Threonine--tRNA ligase 2, cytoplasmic (Tars3), Mus musculus

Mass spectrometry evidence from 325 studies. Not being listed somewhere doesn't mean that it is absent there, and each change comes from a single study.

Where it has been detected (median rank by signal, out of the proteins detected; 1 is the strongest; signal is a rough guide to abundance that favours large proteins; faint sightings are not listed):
reticulocytes  no. 340 of 2000 (1 study)
forebrain excitatory neurons  no. 640 of 4700 (1 study)
dorsal root ganglion  no. 1300 of 7900 (3 studies, 810 to 1300)
T cells  no. 1400 of 7400 (1 study)
quadriceps muscle  no. 990 of 3100 (3 studies, 940 to 1500)
diaphragm  no. 1400 of 6100 (1 study)
primary neurons  no. 1800 of 9200 (1 study)
heart left ventricle  no. 1300 of 4600 (4 studies, 1100 to 1600)
gastrocnemius muscle  no. 1200 of 3800 (4 studies, 730 to 1300)
hippocampal CA pyramidal cell layer  no. 1200 of 3800 (1 study)
C2C12 cells  no. 1600 of 7200 (1 study)
triceps brachii muscle  no. 860 of 2000 (1 study)
skeletal muscle  no. 1200 of 3600 (13 studies, middle half 930 to 1500)
prefrontal cortex  no. 1500 of 5600 (4 studies, 1300 to 1700)
nucleus accumbens  no. 1600 of 5400 (1 study)
monocytic MDSCs  no. 920 of 1900 (1 study)
dentate gyrus  no. 1500 of 4700 (1 study)
midbrain  no. 1500 of 5100 (1 study)
oocytes  no. 1600 of 4800 (2 studies, 860 to 2300)
brain  no. 1800 of 5800 (33 studies, middle half 1400 to 2400)
rectus femoris muscle  no. 1200 of 2700 (1 study)
MH22a cells  no. 1900 of 6300 (1 study)
muscle  no. 1400 of 3500 (3 studies, 500 to 1500)
thalamus  no. 2300 of 8800 (1 study)
cardiomyocytes  no. 1800 of 5800 (2 studies, 1200 to 2500)
neocortex  no. 1800 of 5100 (1 study)
colon (Mus musculus with Citrobacter rodentium)  no. 1700 of 4700 (1 study)
hippocampal neurons  no. 2200 of 7300 (2 studies, 1900 to 2500)
pancreas  no. 2200 of 7400 (2 studies)
right ventricle  no. 1800 of 4900 (3 studies, 1400 to 2100)
striatum  no. 2000 of 5700 (7 studies, 1200 to 3900)
small cell lung cancer cells  no. 2000 of 5700 (1 study)
inhibitory forebrain neurons  no. 1700 of 3800 (1 study)
C2C12 myotubes  no. 2000 of 5400 (2 studies, 810 to 3200)
hypothalamus  no. 2200 of 6300 (5 studies, 790 to 3400)
left ventricle  no. 1900 of 4800 (5 studies, 1300 to 2500)
left atrium  no. 2000 of 5300 (2 studies, 1900 to 2100)
corpus callosum  no. 2000 of 5100 (2 studies, 1500 to 2500)
cultured hippocampal neurons  no. 1900 of 4400 (1 study)
soleus muscle  no. 1900 of 4800 (5 studies, 1600 to 2300)
heart  no. 1900 of 4400 (21 studies, middle half 1300 to 2300)
hippocampus  no. 2000 of 4900 (30 studies, middle half 1500 to 2400)
cerebral cortex  no. 2200 of 5600 (12 studies, middle half 1300 to 2500)
right atrium  no. 2200 of 5500 (2 studies, 2200 to 2300)
tibialis anterior muscle  no. 1500 of 2500 (2 studies, 1300 to 1700)
neuroblastoma tumor  no. 2800 of 8200 (2 studies, 2300 to 3200)
Neuro-2a cells  no. 2600 of 7200 (2 studies, 2000 to 3200)
neural retina  no. 2400 of 6200 (2 studies, 2100 to 2800)
bone marrow  no. 2800 of 7600 (2 studies, 1800 to 3700)
cytotoxic T cells  no. 2600 of 6800 (3 studies, 2200 to 3000)
retina  no. 2500 of 5900 (6 studies, 1600 to 4000)
GT1-7 cells  no. 2000 of 3700 (1 study)
cortical astrocytes  no. 2700 of 6500 (1 study)
glomerulus  no. 2700 of 6200 (2 studies, 1000 to 4300)
lung tumor  no. 2300 of 4400 (1 study)
ML-1 cells  no. 2900 of 7000 (1 study)
heart infarct border zone  no. 1900 of 2900 (1 study)
dentate gyrus granule cell layer  no. 2100 of 3700 (1 study)
cortical neurons  no. 2600 of 5500 (7 studies, 970 to 3300)
pancreatic islets  no. 3200 of 8500 (2 studies, 1300 to 5200)
NSC-34 cells  no. 2800 of 6300 (1 study)
cerebellum  no. 2900 of 6600 (5 studies, 2200 to 4500)
spinal cord  no. 2700 of 5400 (2 studies, 2400 to 2900)
liver  no. 2800 of 5800 (36 studies, middle half 1900 to 3500)
naive CD4+ T cells  no. 2400 of 4500 (1 study)
E0771 cells  no. 2800 of 6000 (1 study)
spermatocytes  no. 3100 of 7000 (1 study)
hepatocytes  no. 3200 of 7700 (2 studies, 1800 to 4700)
cortico-hippocampal neurons  no. 2300 of 3800 (1 study)
spinal cord stem cell cultures  no. 2700 of 4900 (1 study)
frontal cortex  no. 2800 of 5400 (2 studies, 1800 to 3800)
MIN6 cells  no. 2900 of 5600 (2 studies, 1700 to 4100)
N9 microglia  no. 3100 of 6300 (1 study)
spleen  no. 3400 of 7500 (7 studies, 2000 to 5300)
brainstem  no. 2300 of 3300 (1 study)
hepatoma cells  no. 3700 of 8600 (1 study)
embryo head  no. 3400 of 7400 (1 study)
ovary  no. 3500 of 7900 (1 study)
cortex  no. 3000 of 5400 (2 studies, 2000 to 3900)
stomach  no. 3600 of 7700 (3 studies, 3300 to 4500)
Th2 cells  no. 3500 of 7200 (2 studies, 2500 to 4400)
blood progenitor cells  no. 3700 of 8300 (1 study)
cortical neurons (Mus musculus with West Nile virus)  no. 2900 of 4800 (1 study)
induced regulatory T cells  no. 2600 of 3800 (1 study)
kidney  no. 3500 of 6800 (9 studies, middle half 3300 to 3700)
MEF cells  no. 3000 of 5100 (1 study)
jejunum  no. 3800 of 7600 (2 studies, 950 to 6600)
thoracic aorta  no. 3800 of 7900 (1 study)
cortical cultures (Mus musculus with Human alphaherpesvirus 1)  no. 2800 of 4100 (1 study)
colon  no. 3400 of 6000 (2 studies, 2100 to 4700)
testis  no. 3700 of 7200 (5 studies, 2600 to 5300)
embryonic fibroblasts  no. 3600 of 6700 (15 studies, middle half 3300 to 4000)
CD8 T cells  no. 3800 of 7300 (4 studies, 2800 to 5300)
activated B cells  no. 4000 of 7800 (2 studies, 2400 to 5500)
LM3 cells  no. 3500 of 5800 (1 study)
nucleus pulposus  no. 3000 of 4300 (1 study)
hematopoietic progenitor cells  no. 3700 of 6600 (1 study)
Hepa 1-6 cells  no. 4000 of 7800 (1 study)
glomeruli  no. 4500 of 9700 (1 study)
preCFU-E bone marrow progenitors  no. 3100 of 4400 (1 study)
activated CD4+ T cells  no. 3200 of 4800 (1 study)
forebrain  no. 4000 of 7600 (1 study)
lung  no. 4300 of 8400 (5 studies, 2600 to 4800)
embryonic stem cells  no. 4100 of 7200 (4 studies, 1900 to 4700)
pancreatic cancer organoids  no. 3500 of 5100 (1 study)
bone marrow inflammatory monocytes  no. 4000 of 6700 (1 study)
B cells  no. 4100 of 7100 (2 studies, 3800 to 4400)
small intestine  no. 4100 of 6900 (1 study)
NIH-3T3 cells  no. 4100 of 6800 (3 studies, 3400 to 4500)
sciatic nerve  no. 4200 of 7000 (3 studies, 4100 to 4700)
astrocytes  no. 4100 of 6800 (2 studies, 3900 to 4300)
B16-F10 cells  no. 4300 of 7400 (1 study)
CD4+ T cells  no. 4300 of 7400 (3 studies, 3500 to 4800)
AML cells  no. 3700 of 5600 (1 study)
femur  no. 4000 of 6200 (1 study)
round spermatids  no. 4200 of 7000 (1 study)
cardiac outflow tract  no. 4100 of 6200 (1 study)
distal colon  no. 4000 of 6000 (1 study)
tenocytes  no. 4100 of 6200 (1 study)
primary myoblasts  no. 4000 of 6000 (1 study)
large intestine  no. 4500 of 7300 (1 study)
brain endothelial cells  no. 4500 of 7200 (1 study)
pelvis  no. 4300 of 6100 (1 study)
lung fibroblasts  no. 4600 of 7100 (1 study)
muscle stem cells  no. 4500 of 6900 (1 study)
forearm bone  no. 4400 of 6400 (1 study)
fibroblasts  no. 4900 of 7900 (1 study)
pancreatic cancer cells  no. 4700 of 7100 (1 study)
colon epithelial cells  no. 5000 of 7700 (1 study)
podocytes  no. 4800 of 7400 (1 study)
hippocampal graft (Homo sapiens with Mus musculus)  no. 5100 of 7600 (1 study)
spermatogonia  no. 5000 of 7300 (1 study)
somites  no. 5300 of 7800 (1 study)

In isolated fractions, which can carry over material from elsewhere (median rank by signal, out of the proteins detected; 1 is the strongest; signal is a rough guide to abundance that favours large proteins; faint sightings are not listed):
gastrocnemius muscle, soluble fraction  no. 290 of 4300 (1 study)
skeletal muscle, cytosol  no. 330 of 1500 (1 study)
cerebral cortex, cytosol  no. 1300 of 8200 (1 study)
hippocampus, cytosol  no. 1300 of 7800 (1 study)
heart left ventricle, soluble fraction  no. 940 of 3800 (1 study)
C2C12 cells, cytoplasm  no. 1400 of 6900 (1 study)
cerebral cortex, synaptoneurosomes  no. 2400 of 8600 (1 study)

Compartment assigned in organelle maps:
cytoplasm  liver

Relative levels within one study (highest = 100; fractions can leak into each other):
left ventricle 100, right ventricle 81, left atrium 49, right atrium 32
brain 100, liver 57, kidney 36
brain 100, liver 53, kidney 44
skeletal muscle 100, brain 100, heart 90, bone marrow 80, down to gonadal adipose tissue 19
dorsal root ganglion 100, dorsal spinal cord 29, sciatic nerve 17, paw skin 12
fractions of neural stem cells: cytosol 100, whole 48, nucleus 17

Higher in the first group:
primary B cells from mouse lymph nodes; activated vs naive: quantified only in Activated control (n=3)
B cells purified from lymph nodes of adult C57BL/6 mice; anti-IgM + anti-CD40 (40 h) vs naive: 1.6-fold (n=3)
B cells purified from lymph nodes of adult C57BL/6 mice; anti-IgM + anti-CD40 + IL-4 (40 h) vs naive: 2.1-fold (n=3)
mouse embryonic stem cells (E14TG2a) differentiated towards epiblast-like cells; 48 h of epiblast-like cell induction vs untreated: 1.9-fold (n=4)
mouse embryonic stem cells (E14TG2a) differentiated towards epiblast-like cells; 72 h of epiblast-like cell induction vs untreated: 1.8-fold (n=4)
mouse NIH-3T3 fibroblasts; valinomycin vs vehicle: quantified only in Valinomycin (n=3)
oocytes isolated from mouse ovaries; postnatal day 5 vs day 2: 5.4-fold (n=6)
sorted male germ cells from mouse testis; round spermatids vs late diplotene spermatocytes: 2.4-fold (n=3)

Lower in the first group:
splenic follicular B cells from mice, sorted and activated in culture with anti-IgM and IL-4 for 24 h; Myc knockout vs control: 3.8-fold (n=3)
cytoplasmic fraction of bone marrow cells from INR leukemic mice co-cultured with bone marrow endothelial cells; Compound 27 Elovl1 inhibitor (5 days) vs vehicle: 1.6-fold (n=3)
membrane fraction of bone marrow cells from INR leukemic mice co-cultured with bone marrow endothelial cells; Compound 27 Elovl1 inhibitor (7 days) vs vehicle: 1.8-fold (n=3)
EpCAM+ colonic epithelial cells sorted from distal colon of C57BL/6 mice; wild-type C. rodentium-attached cells (6 dpi) vs uninfected: 1.7-fold (n=3)
EpCAM+ colonic epithelial cells sorted from distal colon of C57BL/6 mice; CRM12 C. rodentium-attached cells (6 dpi) vs uninfected: 1.7-fold (n=3)
gastrocnemius muscle of adult male mice; COX10 knockout vs wild type: 2.6-fold (n=3)
mouse embryonic stem cell-derived gastruloids; 120 h vs 0 h: quantified only in 0 h (n=3)
heart tissue of mice; heterozygous Chchd10 mutant knock-in vs wild type: 1.6-fold (n=4)
hearts of mice; AAV wild-type Rbm20 vs PBS, in wild-type mice: 1.4-fold (n=4)
intestinal epithelial cells isolated from the colon of mice; wild-type Citrobacter rodentium infection vs uninfected: 1.5-fold (n=2)
livers of adult female mice after 24 h fasting; hepatocyte Tsc1 knockout with RagA GTP vs wild type: 1.4-fold (n=4)
liver of mice; liver-specific Lonp1 knockout vs wild type: 1.6-fold (n=3)
cultured primary mouse mast cells; IgE and IL-4 vs untreated: 1.5-fold (n=4)
cultured primary mouse mast cells; IL-4 and IL-33 vs untreated: 2.4-fold (n=4)
cultured primary mouse mast cells; IgE, IL-4 and IL-33 vs untreated: 3.1-fold (n=4)
mouse embryonic fibroblast (MEF) cells; osmotic stress (sucrose 450 mosm/L, 24 h) vs control medium, both mock transfected: 2-fold (n=5)
purified monocytic myeloid-derived suppressor cells differentiated ex vivo from bone marrow of C57BL/6 mice vs ex vivo differentiated bone marrow-derived myeloid cells of C57BL/6 mice cultured in B16F0-MCSF conditioned medium; monocytic MDSC vs TAM: 2.7-fold (n=3)
NIH3T3 mouse fibroblast stable clones expressing human Erk1; Erk1 R84H vs wild-type Erk1, day 3: 1.9-fold (n=3)
pancreas of mice; cerulein-induced acute pancreatitis vs sham: 1.5-fold (n=6)
right ventricle of mice; Pkp2 conditional knockout vs control: 1.4-fold (n=5)
tibialis anterior skeletal muscle of adult mice; p300/CBP double knockout (day 5) vs wild type: 1.3-fold (n=3)
back skin of adult mice; imiquimod with vehicle gel vs vehicle gel only: 1.6-fold (n=6)
spleen of C57BL/6J mice; 4 weeks vs 1 week of age: 1.8-fold (n=10)
spleen of C57BL/6J mice; 8 weeks vs 4 weeks of age: 2.1-fold (n=10)
testes of adult mice; Mov10l1 conditional knockout vs littermate control: 2.1-fold (n=5)

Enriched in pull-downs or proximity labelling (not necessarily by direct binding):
streptavidin pull-downs with biotinylated RNA oligonucleotides from lysate of mouse NSC-34 cells; Biotin-pd7SK pull-down vs scrambled Biotin-scr control: quantified only in 7SK pull-down (n=3)
sciatic nerve axoplasm of mice, pulled down with biotinylated RNA; B2 SINE 5' fragment RNA pull-down vs biotin-only pull-down: 3-fold (n=3)
sciatic nerve axoplasm of mice, pulled down with biotinylated RNA; B2 SINE 3' fragment RNA pull-down vs biotin-only pull-down: 2.5-fold (n=3)

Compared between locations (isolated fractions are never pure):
Mus musculus; isolated brain endothelial cells vs full brain tissue: 14-fold lower (n=4)
Mus musculus; dentate gyrus granule cells vs CA pyramidal cells: 2.7-fold lower (n=2)
Mus musculus; dorsal spinal cord vs dorsal root ganglia: 3.2-fold lower (n=6)
Mus musculus; kidney vs brain: 2.8-fold lower (n=2)
Mus musculus; kidney vs brain: 2.3-fold lower (n=2)
Mus musculus nuclear extract; kidney vs liver, ZT4: 3.2-fold lower (n=3)
Mus musculus nuclear extract; kidney vs liver, ZT7: 3.7-fold lower (n=3)
heart tissue of mice; left atrium vs left ventricle: 2-fold lower (n=3)
Mus musculus; liver vs brain: 1.7-fold lower (n=2)
Mus musculus; liver vs brain: 1.9-fold lower (n=2)
Mus musculus nuclear extract; lung vs liver, ZT7: 3.8-fold lower (n=3)
mouse neural stem cells; nucleus vs whole cell input: 2.9-fold lower (n=4)
mouse neural stem cells; nucleus vs cytosol: 6-fold lower (n=4)
Mus musculus; outer nuclear layer vs photoreceptor segments, in control mice: 2.2-fold lower (n=6)
heart tissue of mice; right atrium vs right ventricle: 2.6-fold lower (n=3)